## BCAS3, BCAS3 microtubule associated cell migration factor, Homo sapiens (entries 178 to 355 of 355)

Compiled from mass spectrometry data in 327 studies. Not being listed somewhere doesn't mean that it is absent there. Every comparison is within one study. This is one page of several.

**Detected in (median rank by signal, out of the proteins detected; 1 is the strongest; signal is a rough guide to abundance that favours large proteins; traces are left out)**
• MFM223 and MDA-MB-231 cells; no. 4600 of 6900 (1 study)
• lentoid bodies; no. 5100 of 8700 (1 study)
• kidney endothelial cells; no. 5100 of 8500 (1 study)
• iPSC-derived cardiomyocytes; no. 5800 of 11000 (1 study)
• choroid plexus organoids; no. 4400 of 6300 (1 study)
• BJ-5ta cells; no. 4400 of 6400 (1 study)
• SK-N-BE(2) cells; no. 4800 of 7600 (1 study)
• KCNR cells; no. 5200 of 8700 (1 study)
• Huh7 cells; no. 4800 of 7600 (3 studies, 1900 to 4900)
• giant cell tumor of bone cells; no. 4700 of 7000 (1 study)
• HepG2 cells; no. 5100 of 8400 (4 studies, 4500 to 5500)
• ovarian tumor; no. 5000 of 8100 (2 studies, 4700 to 5400)
• fibroblasts (Homo sapiens with Murine respirovirus); no. 4800 of 7300 (1 study)
• HT-29 cells; no. 5500 of 9400 (2 studies, 4900 to 6000)
• LPS141 cells; no. 4600 of 6600 (1 study)
• TIG-3 cells; no. 4600 of 6700 (1 study)
• brain endothelial cells; no. 5200 of 8500 (1 study)
• OCI-Ly1 cells; no. 5100 of 7900 (1 study)
• exocrine pancreas; no. 4700 of 6700 (1 study)
• HT-1080 cells; no. 5400 of 8900 (1 study)
• SW620 cells; no. 4700 of 6800 (2 studies, 4500 to 4900)
• A431 cells; no. 5100 of 7900 (1 study)
• Ishikawa cells; no. 4700 of 6800 (1 study)
• metastatic pancreatic ductal adenocarcinoma tumor; no. 4800 of 7000 (1 study)
• SH-SY5Y cells; no. 5500 of 9000 (6 studies, 4500 to 5800)
• MEL202 R625G-DEG cells; no. 5200 of 7900 (1 study)
• Huh7 cells (Homo sapiens with Severe acute respiratory syndrome coronavirus 2); no. 5100 of 7600 (1 study)
• foreskin fibroblasts; no. 5000 of 7200 (1 study)
• HMC3 cells; no. 5300 of 8200 (1 study)
• NCI-H1568 cells; no. 5000 of 7200 (1 study)
• MAST109 cells; no. 5500 of 8700 (1 study)
• HMy2.C1R cells; no. 5200 of 7700 (1 study)
• PSN1 cells; no. 5600 of 8900 (1 study)
• NCI-H1975 cells; no. 5400 of 7900 (1 study)
• Mast97 cells; no. 5700 of 8700 (1 study)
• mobilized peripheral blood CD34+ cells; no. 5600 of 8300 (1 study)
• T-REx-293 cells; no. 6000 of 8900 (1 study)
• SNU-C5 cells (Homo sapiens with Escherichia coli); no. 6300 of 9100 (1 study)
• head and neck squamous cell carcinoma tumor; no. 6400 of 9200 (1 study)
• prostate cancer cells; no. 6600 of 9600 (1 study)

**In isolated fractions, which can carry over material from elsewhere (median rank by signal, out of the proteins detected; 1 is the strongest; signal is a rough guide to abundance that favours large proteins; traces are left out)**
• angular gyrus, sarkosyl-insoluble fraction; no. 330 of 7500 (1 study)
• angular gyrus, Sarkosyl-soluble fraction; no. 930 of 4000 (1 study)
• cerebral cortex, synaptoneurosomes; no. 1100 of 5400 (1 study)
• A549 cells, late endosomes (Homo sapiens with Influenza A virus); no. 2100 of 7200 (1 study)

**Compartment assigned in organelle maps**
• cytosol; HEK293 cells, SGBS adipocytes, SGBS preadipocytes

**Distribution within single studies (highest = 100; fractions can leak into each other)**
• pleura cancer cell lines 100, kidney cancer cell lines 73, endometrium cancer cell lines 70, central nervous system cancer cell lines 66, down to esophagus cancer cell lines 39
• MCF7 cells 100, LCC2 cells 64, HCC1187 cells 48, HCC70 cells 44, down to BT-549 cells 35
• MCF7 cells 100, T47D cells 97, MDA-MB-157 cells 90, HCC1419 cells 86, down to BT-20 cells 30
• SH-4 cells 100, SK-MEL-1 cells 85, A375 cells 78, G-361 cells 52, down to SK-MEL-3 cells 28
• RPMI-8402 cells 100, NALL-1 cells 66, DND-41 cells 66, COG-LL-394h cells 65, down to TANOUE cells 27
• COR-L24 cells 100, KYSE-270 cells 20, TT cells 12, SU.86.86 cells 6
• HEK293T cells 100, U2OS cells 74, HCT116 cells 67, RPE1 cells 57
• MCF7 cells 100, SK-MEL-2 cells 61, LPS141 cells 46, BLM cells 43, down to K562 cells 15

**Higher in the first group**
• human A431 epidermoid carcinoma cells; gefitinib (48 h) vs untreated, both with control siRNA: 1.3x (n=3)
• human A431 epidermoid carcinoma cells; gefitinib (48 h) vs untreated, both with BCL6 siRNA: 1.4x (n=3)
• human acute myeloid leukaemia cells; TGS1 knockdown vs control shRNA: 1.6x (n=3)
• surgically resected breast tissue from patients with triple-negative breast cancer; triple-negative breast tumor vs matched adjacent non-tumor tissue: 1.7x (n=9)
• human neural stem cells differentiated in culture for 14 days vs human neural stem cells in culture; 14 days of differentiation (PBS) vs undifferentiated: 1.7x (n=3)
• human neocortex-derived neuroepithelial stem cell cultures; 30 days of differentiation vs undifferentiated stem cells: 4.2x (n=3)
• human neocortex-derived neuroepithelial stem cell cultures; 60 days of differentiation vs undifferentiated stem cells: 5x (n=3)
• human neocortex-derived neuroepithelial stem cell cultures; 90 days of differentiation vs undifferentiated stem cells: 5.9x (n=3)
• human neocortex-derived neuroepithelial stem cell cultures; 120 days of differentiation vs undifferentiated stem cells: 2.6x (n=2)
• embryoid bodies differentiated from human H9 embryonic stem cells vs human H9 embryonic stem cells; embryoid body differentiation vs undifferentiated stem cells: 1.4x (n=3)
• embryoid bodies differentiated from human HS980 embryonic stem cells vs human HS980 embryonic stem cells; embryoid body differentiation vs undifferentiated stem cells: 1.4x (n=3)
• proliferative early-passage human IMR90 lung fibroblasts; serum starvation (0.01% FBS, 1 day) vs complete medium: 1.7x (n=3)
• H9 human embryonic stem cells differentiating into induced neurons by NGN2 induction; day 2 vs day 0 of neuronal differentiation: 1.5x (n=2)
• H9 human embryonic stem cells differentiating into induced neurons by NGN2 induction; day 4 vs day 0 of neuronal differentiation: 2.1x (n=2)
• H9 human embryonic stem cells differentiating into induced neurons by NGN2 induction; day 6 vs day 0 of neuronal differentiation: 2.2x (n=2)
• H9 human embryonic stem cells differentiating into induced neurons by NGN2 induction; day 8 vs day 0 of neuronal differentiation: 2.8x (n=2); this study has 2 more such comparisons
• human iPSC-derived cells carrying doxycycline-inducible NGN2, cultured feeder-free; day 7 of neuronal induction vs undifferentiated iPSCs: 6x (n=3)
• human iPSC-derived cells carrying doxycycline-inducible NGN2, cultured feeder-free; day 14 of neuronal induction vs undifferentiated iPSCs: 5.2x (n=3)
• human iPSC-derived cardiomyocytes; day 60 vs day 5 of maturation, wild type: 8.1x (n=3)
• human iPSC-derived cardiomyocytes; day 60 vs day 5 of maturation, cTnC D65A mutant: 5.5x (n=3)
• human KOLF2.1J iPSCs differentiated into neurons in culture; day 14 of neuronal differentiation vs undifferentiated iPSCs: 1.6x (n=5)
• chronically BRAF-inhibitor adapted human K029A melanoma cells; pitavastatin (24 h) vs DMSO, in LacZ-expressing cells: 1.3x (n=3)
• immortalized human KM155C25 skeletal muscle satellite cells; differentiation day 2 (48 h) vs proliferating myoblasts (day -1): 1.3x (n=3)
• immortalized human KM155C25 skeletal muscle satellite cells; differentiation day 3 (72 h) vs proliferating myoblasts (day -1): 1.5x (n=3)
• immortalized human KM155C25 skeletal muscle satellite cells; differentiation day 4 (96 h) vs proliferating myoblasts (day -1): 1.8x (n=3)
• human MCF10A cells; TGF-β1 (10 days) vs untreated: 1.4x (n=2)
• human MCF7 breast cancer cells; STARD7 shRNA knockdown vs control shRNA: 1.8x (n=3)
• monocyte-derived myeloid cells from healthy human blood donors; CAF-induced MDSC vs immature dendritic cells: quantified only in CAF-induced MDSC (n=3)
• human PANC-1 pancreatic cancer cells; RMC-7977 (24 h) vs DMSO: 1.6x (n=3)
• human PANC-1 pancreatic cancer cells; RMC-7977 (168 h) vs DMSO: 1.8x (n=3)
• human PC3 prostate cancer cells vs human RWPE-1 benign prostate epithelial cells; PC3 prostate cancer cells vs benign RWPE-1 cells, both in MEM: 1.5x (n=3)
• human ReNcell neural stem cells differentiated into neurons; day 3 vs day 0 of neuronal induction, 2D culture: 1.5x (n=2)
• human ReNcell neural stem cells differentiated into neurons; day 8 vs day 0 of neuronal induction, 2D culture: 1.7x (n=2)
• human ReNcell neural stem cells differentiated into neurons; day 18 vs day 0 of neuronal induction, 2D culture: 1.6x (n=2)
• human ReNcell neural stem cells differentiated into neurons; day 8 vs day 0 of neuronal induction, 3D culture: 1.3x (n=2)
• human ReNcell neural stem cells differentiated into neurons; day 18 vs day 0 of neuronal induction, 3D culture: 1.4x (n=2)
• human RPE1 cells arrested in G1 with palbociclib; palbociclib 6 days vs 2 days: 1.7x (n=3)
• human SH-SY5Y neuroblastoma cells; differentiated vs undifferentiated, wild type: 2.3x (n=3)
• human naive pluripotent stem cells differentiated in 2D culture toward trophectoderm; 2% DMSO vs N2B27 medium without DMSO: 1.7x
• tissue-engineered human veins; reconditioning with whole blood vs decellularized: 1.9x (n=15)

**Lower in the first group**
• human 22Rv1 prostate cancer cells vs human RWPE-1 benign prostate epithelial cells; 22Rv1 prostate cancer cells vs benign RWPE-1 cells, both in MEM: 1.6x (n=3)
• primary B cells isolated from human peripheral blood and cultured; EBV infection (2 days) vs uninfected: 1.8x (n=3)
• primary B cells isolated from human peripheral blood and cultured; EBV infection (4 days) vs uninfected: 2.2x (n=3)
• primary B cells isolated from human peripheral blood and cultured; EBV infection (7 days) vs uninfected: 2x (n=3)
• primary B cells isolated from human peripheral blood and cultured; EBV infection (14 days) vs uninfected: 1.7x (n=3)
• primary normal human bronchial epithelial cells (NHBE) grown in culture; SARS-CoV-2 infection vs mock, both vehicle-treated: 1.6x (n=6)
• frontal cortex tissue homogenates from human donors; cerebral amyloid angiopathy vs non-demented controls (Braak 0-3): 1.5x (n=5)
• human HEK293T cells; MG132 vs DMSO in complete medium: 2x (n=4)
• human HEK293T cells; MG132 vs DMSO in cysteine-free medium: 1.8x (n=4)
• proliferative early-passage human IMR90 lung fibroblasts; DMAG-17 (3 days) vs untreated: 1.7x (n=3)
• human induced pluripotent stem cells 201B7 vs human dermal fibroblasts HDF1388 in culture; iPSC 201B7 vs parental dermal fibroblasts: 2x (n=3)
• human Ff-I01 iPSCs differentiated into hepatocyte-like cells in 2D culture; day 13 of differentiation vs day 0 iPSCs: 1.4x (n=3)
• human Ff-I01 iPSCs differentiated into hepatocyte-like cells in 2D culture; day 17 of differentiation vs day 0 iPSCs: 2x (n=2)
• human Ff-I01 iPSCs differentiated into hepatocyte-like cells in 2D culture; day 21 of differentiation vs day 0 iPSCs: 2x (n=3)
• human PaTu-8902 pancreatic cancer cells; 5 uM brequinar (24 h) vs DMSO: 1.4x (n=3)
• human PaTu-8988T pancreatic cancer cells; 5 uM brequinar (24 h) vs DMSO: 1.3x (n=3)

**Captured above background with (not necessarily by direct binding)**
• anti-FLAG pull-downs from human CHLA-266 atypical teratoid rhabdoid tumor cells; 3xFLAG-AMBRA1 pull-down vs 3xFLAG alone: 3.7x (n=5)
• anti-FLAG pull-downs from human CHLA-266 atypical teratoid rhabdoid tumor cells; 3xFLAG-AMBRA1 pull-down vs 3xFLAG alone, both with pevonedistat: 2.8x (n=5)
• streptavidin pull-downs of biotinylated proteins from human HCT116 cells expressing endogenous miniTurbo fusions; TOM20-miniTurbo BioID vs CPT1A-miniTurbo BioID control: 2.4x (n=2)
• streptavidin pull-downs of biotinylated proteins from human Flp-In T-REx HEK293 cells; TurboID-SCAPER pull-down vs untagged cells, both with combretastatin A4: 4.1x (n=2)
• streptavidin pull-downs of biotinylated proteins from human HEK293 DPP9 knockout Flp-In T-REx cells; HA-miniTurboID-DPP9 pull-down vs DPP9 knockout cells without bait: quantified only in mTB-DPP9 bait (n=3)
• streptavidin pull-downs of biotinylated proteins from human HEK293 DPP9 knockout Flp-In T-REx cells; HA-miniTurboID-DPP9 S730A pull-down vs cells without bait, both with thapsigargin: 18x (n=2)
• BioID streptavidin pull-downs from human HEK293T cells; TRMT112-BirA* pull-down vs BirA* alone: 2.7x (n=5)
• streptavidin pull-downs of biotinylated proteins from human HEK-293T cells transduced with lentiviral constructs; TurboID::SQSTM1 pull-down vs TurboID alone: 6.1x (n=4)
• BioID2 streptavidin pull-downs from human HEK293T cells; BioID2-LRRK2 pull-down vs BioID2 tag alone: 7.5x (n=9)
• anti-FLAG pull-downs from human HEK293T cells; FLAG-USP19 pull-down vs FLAG-MXRA8 pull-down: quantified only in USP19 bait (n=4)
• anti-FLAG pull-downs from human HEK293T cells; NUDT5-3xFlag pull-down vs untagged control pull-down: 5.3x (n=3, technical repeats)
• anti-FLAG pull-downs from human HEK293T cells; NUDT5 Y74F-3xFlag pull-down vs untagged control pull-down: 4x (n=3, technical repeats)
• streptavidin BioID pull-downs from human LX-2 hepatic stellate cells; BirA-YAP pull-down vs BirA empty: quantified only in BirA-YAP (n=3)
• streptavidin BioID pull-downs from human LX-2 hepatic stellate cells; BirA-TAZ pull-down vs BirA empty: quantified only in BirA-TAZ (n=3)
• streptavidin pull-downs from VPS37A knockout human U-2 OS cells expressing FLAG-APEX2, starved for 90 min; APEX2-LC3B pull-down vs APEX2 alone: quantified only in APEX2-LC3B (n=3)
• streptavidin pull-downs from human U87MG glioma cells; surface-biotinylated capture vs control capture, normoxia: 49x (n=3)
• streptavidin pull-downs from human U87MG glioma cells; surface-biotinylated capture vs control capture, hypoxia: quantified only in Surface hypoxia (n=3)

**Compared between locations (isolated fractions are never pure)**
• extracellular vesicles isolated by density gradient from postmortem brain tissue of individuals with Alzheimer's disease; density fraction 4 (endo-lysosomal-enriched EVs) vs fraction 1 (plasma membrane-enriched EVs): 2x higher (n=8)
• Homo sapiens CD4+ T cells; nucleus vs cytosol, resting cells: 2.5x lower (n=3)
• Homo sapiens CD4+ T cells; membrane/organelle fraction vs cytosol, resting cells: 1.9x lower (n=3)
• cortical brain tissue of healthy adult humans; isolated cerebral vessels vs bulk cortical tissue: 2.7x lower (n=4)
• Homo sapiens; foreskin fibroblasts vs H9 embryonic stem cells: 1.4x higher (n=3)
• Homo sapiens; foreskin fibroblasts vs HS980 embryonic stem cells: 1.6x higher (n=3)

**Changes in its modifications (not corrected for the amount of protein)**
• S461 phosphorylation (Q9H6U6): washed blood platelets from healthy adult volunteers; CRP-XL (10 µg/ml, 5 min) vs resting: 3.6x higher (n=5)
• S480 phosphorylation (Q9H6U6): human 5637 bladder cancer cells; hypoxia and glucose deprivation vs normoxia and glucose-replete: 3.7x higher (n=3)
• S480 phosphorylation (Q9H6U6): human A549 cells; HBSS starvation (1 h) vs fed DMEM: 2.7x higher (n=6)
• S480 phosphorylation (Q9H6U6): human HaCaT cells; 10% serum (10 min) vs untreated: 98x lower (n=4)
• S480 phosphorylation (Q9H6U6): human OVCAR5 ovarian cancer cells; cisplatin for 24 h vs untreated, V5-CT45 cells: quantified only in CT45 cisplatin 24h (n=4)
• S480 phosphorylation (Q9H6U6): differentiated human SGBS adipocytes at day 12; 2 µM rosiglitazone vs solvent control: 2.2x lower (n=4)
• S480 phosphorylation (Q9H6U6): differentiated human SGBS adipocytes at day 12 vs human SGBS preadipocytes; differentiated adipocytes (solvent) vs preadipocytes: 4.8x higher (n=4)
• S480 phosphorylation (Q9H6U6): human skin-derived mast cells cultured from skin; SCF (8 min) vs untreated: 4.1x lower (n=3)
• S480 phosphorylation (Q9H6U6): human skin-derived mast cells cultured from foreskin tissue; SCF (8 min) vs untreated: 4.1x lower (n=3)
• S480 phosphorylation (Q9H6U6): human U251 glioblastoma cells; 10 µM ALGERNON (72 h) vs untreated: 2.1x lower (n=4)
• S486 phosphorylation (Q9H6U6): differentiated human SGBS adipocytes at day 12 vs human SGBS preadipocytes; differentiated adipocytes (solvent) vs preadipocytes: 3.8x higher (n=4)
• S487 phosphorylation (Q9H6U6): differentiated human SGBS adipocytes at day 12; 2 µM rosiglitazone vs solvent control: 2x lower (n=4)
• S487 phosphorylation (Q9H6U6): differentiated human SGBS adipocytes at day 12 vs human SGBS preadipocytes; differentiated adipocytes (solvent) vs preadipocytes: 9.2x higher (n=4)
• S488 phosphorylation (Q9H6U6): human DLD-1 cells; 10% serum (10 min) vs untreated: 21x lower (n=4)
• S488 phosphorylation (Q9H6U6): human HaCaT cells; 10% serum (10 min) vs untreated: 9x lower (n=4)
• S488 phosphorylation (Q9H6U6): differentiated human SGBS adipocytes at day 12 vs human SGBS preadipocytes; differentiated adipocytes (solvent) vs preadipocytes: 2.1x higher (n=4)
• S488 phosphorylation (Q9H6U6): human U251 glioblastoma cells; 10 µM ALGERNON (72 h) vs untreated: 2.1x lower (n=4)
• S570 phosphorylation (Q9H6U6): human HCT116 cells; Salmonella infection (30 min) vs uninfected: 2.2x lower (n=3)
• S570 phosphorylation (Q9H6U6): human HCT116 cells; Salmonella infection (2 h) vs uninfected: 1.9x lower (n=3)
• S570 phosphorylation (Q9H6U6): human MIA PaCa-2 pancreatic cancer cells; MRTX1257 (24 h) vs DMSO: 1.9x lower (n=4)
• S570 phosphorylation (Q9H6U6): human RPE-1 retinal pigment epithelial cells; DYRK1A(WT)-SFB overexpression vs parental: 1.7x lower (n=4)
• S570 phosphorylation (Q9H6U6): human RPE-1 retinal pigment epithelial cells; kinase-dead DYRK1A(K188R)-SFB vs wild-type DYRK1A-SFB overexpression: 1.7x higher (n=4)
• S570 phosphorylation (Q9H6U6): human U251 glioblastoma cells; 10 µM ALGERNON (72 h) vs untreated: 1.7x higher (n=4)
• S574 phosphorylation (Q9H6U6): human cardiac myocytes (HCM) in culture; 10% serum (10 min) vs untreated: 4.2x lower (n=4)
• S823 phosphorylation (Q9H6U6): human BT-474 cells; 10% serum (10 min) vs untreated: 30x higher (n=4)
• S823 phosphorylation (Q9H6U6): human cardiac myocytes (HCM) in culture; 10% serum (10 min) vs untreated: 1.7x higher (n=4)
• S823 phosphorylation (Q9H6U6): human HaCaT cells; 10% serum (10 min) vs untreated: 3.5x higher (n=4)
• S823 phosphorylation (Q9H6U6): human HCT116 cells; Salmonella infection (30 min) vs uninfected: 4.3x higher (n=3)
• S823 phosphorylation (Q9H6U6): human HCT116 cells; Salmonella infection (2 h) vs uninfected: 2.6x higher (n=3)
• S823 phosphorylation (Q9H6U6): human HCT116 cells; Salmonella infection for 2 h vs 30 min: 1.6x lower (n=3)
• S823 phosphorylation (Q9H6U6): differentiated human SGBS adipocytes at day 12; 2 µM rosiglitazone vs solvent control: 2.9x higher (n=4)
• S823 phosphorylation (Q9H6U6): differentiated human SGBS adipocytes at day 12 vs human SGBS preadipocytes; differentiated adipocytes (solvent) vs preadipocytes: quantified only in solvent (n=4)
• S838 phosphorylation (Q9H6U6): human HepG2 cells; 10% serum (10 min) vs untreated: 1.7x higher (n=4)
• S850 phosphorylation (Q9H6U6): human BT-474 cells; 10% serum (10 min) vs untreated: 2.2x lower (n=4)
• S850 phosphorylation (Q9H6U6): human HaCaT cells; 10% serum (10 min) vs untreated: 2.2x higher (n=4)
• S850 phosphorylation (Q9H6U6): differentiated human SGBS adipocytes at day 12; 2 µM rosiglitazone vs solvent control: 4x higher (n=4)
• S850 phosphorylation (Q9H6U6): differentiated human SGBS adipocytes at day 12 vs human SGBS preadipocytes; differentiated adipocytes (solvent) vs preadipocytes: quantified only in solvent (n=4)
• S869 phosphorylation (Q9H6U6): human RPE1 epithelial cells; DYRK1B-SFB overexpression (doxycycline, 36 h) vs DYRK1B control line: 1.5x higher (n=2)
• S869 phosphorylation (Q9H6U6): human pluripotent stem cells differentiating into cerebral organoids; 4 days vs 0 min of differentiation: 1.8x higher (n=4)
• S869 phosphorylation (Q9H6U6): human pluripotent stem cells differentiating into cerebral organoids; 8 days vs 0 min of differentiation: 1.9x higher (n=4)
• S871 phosphorylation (Q9H6U6): differentiated human SGBS adipocytes at day 12 vs human SGBS preadipocytes; differentiated adipocytes (solvent) vs preadipocytes: 4.5x higher (n=4)
• S886 phosphorylation (Q9H6U6): human A549 cells; HBSS starvation (1 h) vs fed DMEM: 2.5x higher (n=6)
• S886 phosphorylation (Q9H6U6): human BT-474 cells; 10% serum (10 min) vs untreated: 1.9x lower (n=4)
• S886 phosphorylation (Q9H6U6): differentiated human SGBS adipocytes at day 12; 2 µM rosiglitazone vs solvent control: quantified only in rosiglitazone (n=4)
• S893 phosphorylation (Q9H6U6): human MIA PaCa-2 cells; 10% serum (10 min) vs untreated: 5.7x higher (n=4)
• T825 phosphorylation (Q9H6U6): human MIA PaCa-2 cells; 10% serum (10 min) vs untreated: 47x lower (n=4)